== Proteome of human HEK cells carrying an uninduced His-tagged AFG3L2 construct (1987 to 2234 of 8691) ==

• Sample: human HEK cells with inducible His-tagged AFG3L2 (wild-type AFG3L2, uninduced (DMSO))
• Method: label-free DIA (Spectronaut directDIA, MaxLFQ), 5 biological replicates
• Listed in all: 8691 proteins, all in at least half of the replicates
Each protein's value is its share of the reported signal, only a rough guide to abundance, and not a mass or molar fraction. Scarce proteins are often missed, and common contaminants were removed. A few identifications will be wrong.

1987. APPL1 DCC-interacting protein 13-alpha [Q9UKG1]  58 ppm
1988. IGF2R Cation-independent mannose-6-phosphate receptor [P11717]  58 ppm
1989. TRRAP Transformation/transcription domain-associated protein [Q9Y4A5]  58 ppm
1990. EXOSC1 Exosome complex component CSL4 [Q9Y3B2]  58 ppm
1991. SCAMP1 Secretory carrier-associated membrane protein 1 [O15126]  58 ppm
1992. RAB1B Ras-related protein Rab-1B [Q9H0U4]  58 ppm
1993. STAT5B Signal transducer and activator of transcription 5B [P51692]  58 ppm
1994. GLS Glutaminase kidney isoform, mitochondrial [O94925]  58 ppm
1995. NUSAP1 Nucleolar and spindle-associated protein 1 [Q9BXS6]  58 ppm
1996. LUZP1 Leucine zipper protein 1 [Q86V48]  58 ppm
1997. LYPLAL1 Lysophospholipase-like protein 1 [Q5VWZ2]  57 ppm
1998. MRPL24 Large ribosomal subunit protein uL24m [Q96A35]  57 ppm
1999. ERP44 Endoplasmic reticulum resident protein 44 [Q9BS26]  57 ppm
2000. PCID2 PCI domain-containing protein 2 [Q5JVF3]  57 ppm
2001. POLR3F DNA-directed RNA polymerase III subunit RPC6 [Q9H1D9]  57 ppm
2002. YARS2 Tyrosine--tRNA ligase, mitochondrial [Q9Y2Z4]  57 ppm
2003. PGM3 Phosphoacetylglucosamine mutase [O95394]  57 ppm
2004. F11R Junctional adhesion molecule A [Q9Y624]  57 ppm
2005. CWC27 Spliceosome-associated protein CWC27 homolog [Q6UX04]  57 ppm
2006. CSRP2 Cysteine and glycine-rich protein 2 [Q16527]  57 ppm
2007. USP36 Ubiquitin carboxyl-terminal hydrolase 36 [Q9P275]  57 ppm
2008. CSNK1D Casein kinase I isoform delta [P48730]  57 ppm
2009. LRBA Lipopolysaccharide-responsive and beige-like anchor protein [P50851]  57 ppm
2010. DERA Deoxyribose-phosphate aldolase [Q9Y315]  57 ppm
2011. YBX1 Y-box-binding protein 1 [P67809]  57 ppm
2012. CLCC1 Chloride channel CLIC-like protein 1 [Q96S66]  57 ppm
2013. PTK7 Inactive tyrosine-protein kinase 7 [Q13308]  57 ppm
2014. PSMD10 26S proteasome non-ATPase regulatory subunit 10 [O75832]  57 ppm
2015. DHCR7 7-dehydrocholesterol reductase [Q9UBM7]  57 ppm
2016. VAPB Vesicle-associated membrane protein-associated protein B/C [O95292]  57 ppm
2017. SDF4 45 kDa calcium-binding protein [Q9BRK5]  57 ppm
2018. UQCC2 Ubiquinol-cytochrome c reductase complex assembly factor 2 [Q9BRT2]  57 ppm
2019. ANKHD1 Ankyrin repeat and KH domain-containing protein 1 [Q8IWZ3]  57 ppm
2020. NT5DC2 5'-nucleotidase domain-containing protein 2 [Q9H857]  57 ppm
2021. ROCK2 Rho-associated protein kinase 2 [O75116]  56 ppm
2022. ADRM1 Proteasomal ubiquitin receptor ADRM1 [Q16186]  56 ppm
2023. RAD21 Double-strand-break repair protein rad21 homolog [O60216]  56 ppm
2024. IRAK1 Interleukin-1 receptor-associated kinase 1 [P51617]  56 ppm
2025. SIRT2 NAD-dependent protein deacetylase sirtuin-2 [Q8IXJ6]  56 ppm
2026. COG5 Conserved oligomeric Golgi complex subunit 5 [Q9UP83]  56 ppm
2027. SPDL1 Protein Spindly [Q96EA4]  56 ppm
2028. CPOX Oxygen-dependent coproporphyrinogen-III oxidase, mitochondrial [P36551]  56 ppm
2029. GOLM1 Golgi membrane protein 1 [Q8NBJ4]  56 ppm
2030. POGZ Pogo transposable element with ZNF domain [Q7Z3K3]  56 ppm
2031. TBRG4 FAST kinase domain-containing protein 4 [Q969Z0]  56 ppm
2032. NBN Nibrin [O60934]  56 ppm
2033. DST Dystonin [Q03001]  56 ppm
2034. TSNAX Translin-associated protein X [Q99598]  56 ppm
2035. RCOR1 REST corepressor 1 [Q9UKL0]  56 ppm
2036. TRIM25 E3 ubiquitin/ISG15 ligase TRIM25 [Q14258]  56 ppm
2037. ERAL1 GTPase Era, mitochondrial [O75616]  56 ppm
2038. GNA13 Guanine nucleotide-binding protein subunit alpha-13 [Q14344]  56 ppm
2039. NUDT19 Acyl-coenzyme A diphosphatase NUDT19 [A8MXV4]  56 ppm
2040. DNAJB12 DnaJ homolog subfamily B member 12 [Q9NXW2]  55 ppm
2041. LPCAT1 Lysophosphatidylcholine acyltransferase 1 [Q8NF37]  55 ppm
2042. RPL32 Large ribosomal subunit protein eL32 [P62910]  55 ppm
2043. NELFB Negative elongation factor B [Q8WX92]  55 ppm
2044. MCAT Malonyl-CoA-acyl carrier protein transacylase, mitochondrial [Q8IVS2]  55 ppm
2045. NOP14 Nucleolar protein 14 [P78316]  55 ppm
2046. CPSF3 Cleavage and polyadenylation specificity factor subunit 3 [Q9UKF6]  55 ppm
2047. KIF22 Kinesin-like protein KIF22 [Q14807]  55 ppm
2048. MCTS1 Malignant T-cell-amplified sequence 1 [Q9ULC4]  55 ppm
2049. NUP43 Nucleoporin Nup43 [Q8NFH3]  55 ppm
2050. MAP2K7 Dual specificity mitogen-activated protein kinase kinase 7 [O14733]  55 ppm
2051. TMEM214 Transmembrane protein 214 [Q6NUQ4]  55 ppm
2052. BICD2 Protein bicaudal D homolog 2 [Q8TD16]  55 ppm
2053. CMAS N-acylneuraminate cytidylyltransferase [Q8NFW8]  55 ppm
2054. NT5C2 Cytosolic purine 5'-nucleotidase [P49902]  55 ppm
2055. RBM12B RNA-binding protein 12B [Q8IXT5]  55 ppm
2056. GLMN Glomulin [Q92990]  55 ppm
2057. RAB29 Ras-related protein Rab-7L1 [O14966]  55 ppm
2058. SLC1A3 Excitatory amino acid transporter 1 [P43003]  54 ppm
2059. NDRG1 Protein NDRG1 [Q92597]  54 ppm
2060. MTMR6 Phosphatidylinositol-3,5-bisphosphate 3-phosphatase MTMR6 [Q9Y217]  54 ppm
2061. NR2F1 COUP transcription factor 1 [P10589]  54 ppm
2062. PWP1 Periodic tryptophan protein 1 homolog [Q13610]  54 ppm
2063. RPP38 Ribonuclease P protein subunit p38 [P78345]  54 ppm
2064. AKR7A2 Aflatoxin B1 aldehyde reductase member 2 [O43488]  54 ppm
2065. GAR1 H/ACA ribonucleoprotein complex subunit 1 [Q9NY12]  54 ppm
2066. WDR6 tRNA (34-2'-O)-methyltransferase regulator WDR6 [Q9NNW5]  54 ppm
2067. WDR75 WD repeat-containing protein 75 [Q8IWA0]  54 ppm
2068. NAA25 N-alpha-acetyltransferase 25, NatB auxiliary subunit [Q14CX7]  54 ppm
2069. TMED1 Transmembrane emp24 domain-containing protein 1 [Q13445]  54 ppm
2070. DIMT1 Dimethyladenosine transferase [Q9UNQ2]  54 ppm
2071. UBLCP1 Ubiquitin-like domain-containing CTD phosphatase 1 [Q8WVY7]  54 ppm
2072. AGAP3 Arf-GAP with GTPase, ANK repeat and PH domain-containing protein 3 [Q96P47]  54 ppm
2073. ZC3H13 Zinc finger CCCH domain-containing protein 13 [Q5T200]  54 ppm
2074. RRM2B Ribonucleoside-diphosphate reductase subunit M2 B [Q7LG56]  54 ppm
2075. MRPL58 Large ribosomal subunit protein mL62 [Q14197]  54 ppm
2076. PTPN9 Tyrosine-protein phosphatase non-receptor type 9 [P43378]  54 ppm
2077. TRIM26 Tripartite motif-containing protein 26 [Q12899]  54 ppm
2078. MRPL34 Large ribosomal subunit protein bL34m [Q9BQ48]  54 ppm
2079. FXR1 RNA-binding protein FXR1 [P51114]  54 ppm
2080. HMGN5 High mobility group nucleosome-binding domain-containing protein 5 [P82970]  54 ppm
2081. GAA Lysosomal alpha-glucosidase [P10253]  54 ppm
2082. FAHD1 Oxaloacetate tautomerase FAHD1, mitochondrial [Q6P587]  54 ppm
2083. WDR70 WD repeat-containing protein 70 [Q9NW82]  54 ppm
2084. OGDH 2-oxoglutarate dehydrogenase complex component E1 [Q02218]  54 ppm
2085. RRAGA Ras-related GTP-binding protein A [Q7L523]  54 ppm
2086. YIPF5 Protein YIPF5 [Q969M3]  53 ppm
2087. ORC3 Origin recognition complex subunit 3 [Q9UBD5]  53 ppm
2088. TBC1D4 TBC1 domain family member 4 [O60343]  53 ppm
2089. HMOX2 Heme oxygenase 2 [P30519]  53 ppm
2090. GOLGA3 Golgin subfamily A member 3 [Q08378]  53 ppm
2091. EED Polycomb protein EED [O75530]  53 ppm
2092. CFAP298 Cilia- and flagella-associated protein 298 [P57076]  53 ppm
2093. CBFB Core-binding factor subunit beta [Q13951]  53 ppm
2094. DCTD Deoxycytidylate deaminase [P32321]  53 ppm
2095. RRP9 U3 small nucleolar RNA-interacting protein 2 [O43818]  53 ppm
2096. KIF3A Kinesin-like protein KIF3A [Q9Y496]  53 ppm
2097. MRPL21 Large ribosomal subunit protein bL21m [Q7Z2W9]  53 ppm
2098. WAC WW domain-containing adapter protein with coiled-coil [Q9BTA9]  53 ppm
2099. NSUN5 28S rRNA (cytosine-C(5))-methyltransferase [Q96P11]  53 ppm
2100. USP48 Ubiquitin carboxyl-terminal hydrolase 48 [Q86UV5]  53 ppm
2101. COMMD4 COMM domain-containing protein 4 [Q9H0A8]  53 ppm
2102. CDK4 Cyclin-dependent kinase 4 [P11802]  53 ppm
2103. CFL2 Cofilin-2 [Q9Y281]  53 ppm
2104. PDXK Pyridoxal kinase [O00764]  53 ppm
2105. EXOC5 Exocyst complex component 5 [O00471]  53 ppm
2106. GMFB Glia maturation factor beta [P60983]  53 ppm
2107. RMDN1 Regulator of microtubule dynamics protein 1 [Q96DB5]  53 ppm
2108. ZNF346 Zinc finger protein 346 [Q9UL40]  52 ppm
2109. PCMT1 Protein-L-isoaspartate(D-aspartate) O-methyltransferase [P22061]  52 ppm
2110. PDCD2L Programmed cell death protein 2-like [Q9BRP1]  52 ppm
2111. DHCR24 Delta(24)-sterol reductase [Q15392]  52 ppm
2112. SAMD4B Protein Smaug homolog 2 [Q5PRF9]  52 ppm
2113. TRNT1 CCA tRNA nucleotidyltransferase 1, mitochondrial [Q96Q11]  52 ppm
2114. CDKN2AIP CDKN2A-interacting protein [Q9NXV6]  52 ppm
2115. PHAX Phosphorylated adapter RNA export protein [Q9H814]  52 ppm
2116. DCTN2 Dynactin subunit 2 [Q13561]  52 ppm
2117. MSH3 DNA mismatch repair protein Msh3 [P20585]  52 ppm
2118. MAST1 Microtubule-associated serine/threonine-protein kinase 1 [Q9Y2H9]  52 ppm
2119. GRIPAP1 GRIP1-associated protein 1 [Q4V328]  52 ppm
2120. DDX49 Probable ATP-dependent RNA helicase DDX49 [Q9Y6V7]  52 ppm
2121. SMAD5 Mothers against decapentaplegic homolog 5 [Q99717]  52 ppm
2122. PURB Transcriptional regulator protein Pur-beta [Q96QR8]  52 ppm
2123. TTC4 Tetratricopeptide repeat protein 4 [O95801]  52 ppm
2124. XRCC4 DNA repair protein XRCC4 [Q13426]  52 ppm
2125. TXNDC9 Thioredoxin domain-containing protein 9 [O14530]  52 ppm
2126. UCK2 Uridine-cytidine kinase 2 [Q9BZX2]  52 ppm
2127. PRKAR1A cAMP-dependent protein kinase type I-alpha regulatory subunit [P10644]  52 ppm
2128. FUCA2 Plasma alpha-L-fucosidase [Q9BTY2]  51 ppm
2129. RAB9A Ras-related protein Rab-9A [P51151]  51 ppm
2130. LEMD2 LEM domain-containing protein 2 [Q8NC56]  51 ppm
2131. WDR11 WD repeat-containing protein 11 [Q9BZH6]  51 ppm
2132. PIGT GPI-anchor transamidase component PIGT [Q969N2]  51 ppm
2133. NPM1 Nucleophosmin [P06748]  51 ppm
2134. GMPPA Mannose-1-phosphate guanylyltransferase regulatory subunit alpha [Q96IJ6]  51 ppm
2135. SNX17 Sorting nexin-17 [Q15036]  51 ppm
2136. ASPH Aspartyl/asparaginyl beta-hydroxylase [Q12797]  51 ppm
2137. WDR4 tRNA (guanine-N(7)-)-methyltransferase non-catalytic subunit WDR4 [P57081]  51 ppm
2138. NAGK N-acetyl-D-glucosamine kinase [Q9UJ70]  51 ppm
2139. CWC15 Spliceosome-associated protein CWC15 homolog [Q9P013]  51 ppm
2140. EIF4A2 Eukaryotic initiation factor 4A-II [Q14240]  51 ppm
2141. BCAT1 Branched-chain-amino-acid aminotransferase, cytosolic [P54687]  51 ppm
2142. NUDCD1 NudC domain-containing protein 1 [Q96RS6]  51 ppm
2143. USP15 Ubiquitin carboxyl-terminal hydrolase 15 [Q9Y4E8]  51 ppm
2144. H3C1/H3-3A/H3C15 Histone H3.1 [P68431]  51 ppm
2145. SUMO1 Small ubiquitin-related modifier 1 [P63165]  51 ppm
2146. GPATCH4 G patch domain-containing protein 4 [Q5T3I0]  51 ppm
2147. CHERP Calcium homeostasis endoplasmic reticulum protein [Q8IWX8]  51 ppm
2148. MRPS17 Small ribosomal subunit protein uS17m [Q9Y2R5]  51 ppm
2149. AP1M1 AP-1 complex subunit mu-1 [Q9BXS5]  51 ppm
2150. TMEM205 Transmembrane protein 205 [Q6UW68]  51 ppm
2151. CDK5RAP3 CDK5 regulatory subunit-associated protein 3 [Q96JB5]  50 ppm
2152. ARHGEF7 Rho guanine nucleotide exchange factor 7 [Q14155]  50 ppm
2153. RPL31 Large ribosomal subunit protein eL31 [P62899]  50 ppm
2154. BCR Breakpoint cluster region protein [P11274]  50 ppm
2155. SURF6 Surfeit locus protein 6 [O75683]  50 ppm
2156. MAP2K4 Dual specificity mitogen-activated protein kinase kinase 4 [P45985]  50 ppm
2157. UBAP2 Ubiquitin-associated protein 2 [Q5T6F2]  50 ppm
2158. TUBGCP4 Gamma-tubulin complex component 4 [Q9UGJ1]  50 ppm
2159. GOLGB1 Golgin subfamily B member 1 [Q14789]  50 ppm
2160. PARD3 Partitioning defective 3 homolog [Q8TEW0]  50 ppm
2161. AHNAK Neuroblast differentiation-associated protein AHNAK [Q09666]  50 ppm
2162. TRAPPC2L Trafficking protein particle complex subunit 2-like protein [Q9UL33]  50 ppm
2163. ATP6V1E1 V-type proton ATPase subunit E 1 [P36543]  50 ppm
2164. CCDC93 Coiled-coil domain-containing protein 93 [Q567U6]  50 ppm
2165. TIMELESS Protein timeless homolog [Q9UNS1]  50 ppm
2166. INTS13 Integrator complex subunit 13 [Q9NVM9]  50 ppm
2167. VPS35L VPS35 endosomal protein-sorting factor-like [Q7Z3J2]  50 ppm
2168. DNAJA2 DnaJ homolog subfamily A member 2 [O60884]  50 ppm
2169. STX5 Syntaxin-5 [Q13190]  50 ppm
2170. GLYR1 Cytokine-like nuclear factor N-PAC [Q49A26]  50 ppm
2171. SLC4A1AP Kanadaptin [Q9BWU0]  50 ppm
2172. SMAP2 Stromal membrane-associated protein 2 [Q8WU79]  50 ppm
2173. SUGP1 SURP and G-patch domain-containing protein 1 [Q8IWZ8]  50 ppm
2174. FKBP11 Peptidyl-prolyl cis-trans isomerase FKBP11 [Q9NYL4]  50 ppm
2175. PAAF1 Proteasomal ATPase-associated factor 1 [Q9BRP4]  50 ppm
2176. RIOK2 Serine/threonine-protein kinase RIO2 [Q9BVS4]  50 ppm
2177. YPEL5 Protein yippee-like 5 [P62699]  49 ppm
2178. AKAP1 A-kinase anchor protein 1, mitochondrial [Q92667]  49 ppm
2179. MEN1 Menin [O00255]  49 ppm
2180. EPS15L1 Epidermal growth factor receptor substrate 15-like 1 [Q9UBC2]  49 ppm
2181. OSBPL9 Oxysterol-binding protein-related protein 9 [Q96SU4]  49 ppm
2182. NCAM1 Neural cell adhesion molecule 1 [P13591]  49 ppm
2183. RPP30 Ribonuclease P protein subunit p30 [P78346]  49 ppm
2184. UTP25 U3 small nucleolar RNA-associated protein 25 homolog [Q68CQ4]  49 ppm
2185. DUS3L tRNA-dihydrouridine(47) synthase [NAD(P)(+)]-like [Q96G46]  49 ppm
2186. KIFC1 Kinesin-like protein KIFC1 [Q9BW19]  49 ppm
2187. PPP6R1 Serine/threonine-protein phosphatase 6 regulatory subunit 1 [Q9UPN7]  49 ppm
2188. MAP2K1 Dual specificity mitogen-activated protein kinase kinase 1 [Q02750]  49 ppm
2189. CHORDC1 Cysteine and histidine-rich domain-containing protein 1 [Q9UHD1]  49 ppm
2190. SDE2 Splicing regulator SDE2 [Q6IQ49]  49 ppm
2191. SLTM SAFB-like transcription modulator [Q9NWH9]  49 ppm
2192. DCAF13 DDB1- and CUL4-associated factor 13 [Q9NV06]  49 ppm
2193. SDAD1 Protein SDA1 homolog [Q9NVU7]  49 ppm
2194. FNBP1 Formin-binding protein 1 [Q96RU3]  49 ppm
2195. POLD1 DNA polymerase delta catalytic subunit [P28340]  49 ppm
2196. DHX36 ATP-dependent DNA/RNA helicase DHX36 [Q9H2U1]  49 ppm
2197. SLU7 Pre-mRNA-splicing factor SLU7 [O95391]  49 ppm
2198. XXYLT1 Xyloside xylosyltransferase 1 [Q8NBI6]  49 ppm
2199. UBXN4 UBX domain-containing protein 4 [Q92575]  49 ppm
2200. SEC24C Protein transport protein Sec24C [P53992]  49 ppm
2201. EXOSC2 Exosome complex component RRP4 [Q13868]  48 ppm
2202. MRI1 Methylthioribose-1-phosphate isomerase [Q9BV20]  48 ppm
2203. MYO18A Unconventional myosin-XVIIIa [Q92614]  48 ppm
2204. HIBADH 3-hydroxyisobutyrate dehydrogenase, mitochondrial [P31937]  48 ppm
2205. SMARCC1 SWI/SNF complex subunit SMARCC1 [Q92922]  48 ppm
2206. SNX12 Sorting nexin-12 [Q9UMY4]  48 ppm
2207. FTSJ1 tRNA (cytidine(32)/guanosine(34)-2'-O)-methyltransferase [Q9UET6]  48 ppm
2208. MPZL1 Myelin protein zero-like protein 1 [O95297]  48 ppm
2209. PEX5 Peroxisomal targeting signal 1 receptor [P50542]  48 ppm
2210. MT-ATP6 ATP synthase F(0) complex subunit a [P00846]  48 ppm
2211. PIK3C3 Phosphatidylinositol 3-kinase catalytic subunit type 3 [Q8NEB9]  48 ppm
2212. REXO2 Oligoribonuclease, mitochondrial [Q9Y3B8]  48 ppm
2213. ACOT8 Acyl-coenzyme A thioesterase 8 [O14734]  48 ppm
2214. EHMT1 Histone-lysine N-methyltransferase EHMT1 [Q9H9B1]  48 ppm
2215. SCAF11 Protein SCAF11 [Q99590]  48 ppm
2216. STAT3 Signal transducer and activator of transcription 3 [P40763]  48 ppm
2217. AGPAT3 1-acyl-sn-glycerol-3-phosphate acyltransferase gamma [Q9NRZ7]  48 ppm
2218. GLB1 Beta-galactosidase [P16278]  48 ppm
2219. DMAP1 DNA methyltransferase 1-associated protein 1 [Q9NPF5]  48 ppm
2220. DHX8 ATP-dependent RNA helicase DHX8 [Q14562]  48 ppm
2221. SCAF1 Splicing factor, arginine/serine-rich 19 [Q9H7N4]  48 ppm
2222. AAGAB Alpha- and gamma-adaptin-binding protein p34 [Q6PD74]  48 ppm
2223. RAB10 Ras-related protein Rab-10 [P61026]  48 ppm
2224. MOSPD2 Motile sperm domain-containing protein 2 [Q8NHP6]  48 ppm
2225. ERC1 ELKS/Rab6-interacting/CAST family member 1 [Q8IUD2]  48 ppm
2226. NOB1 RNA-binding protein NOB1 [Q9ULX3]  48 ppm
2227. UTP4 U3 small nucleolar RNA-associated protein 4 homolog [Q969X6]  48 ppm
2228. AKT2 RAC-beta serine/threonine-protein kinase [P31751]  48 ppm
2229. GNPNAT1 Glucosamine 6-phosphate N-acetyltransferase [Q96EK6]  48 ppm
2230. ADK Adenosine kinase [P55263]  48 ppm
2231. SCAMP2 Secretory carrier-associated membrane protein 2 [O15127]  48 ppm
2232. METTL3 N(6)-adenosine-methyltransferase catalytic subunit METTL3 [Q86U44]  47 ppm
2233. EXOSC4 Exosome complex component RRP41 [Q9NPD3]  47 ppm
2234. MYCBP c-Myc-binding protein [Q99417]  47 ppm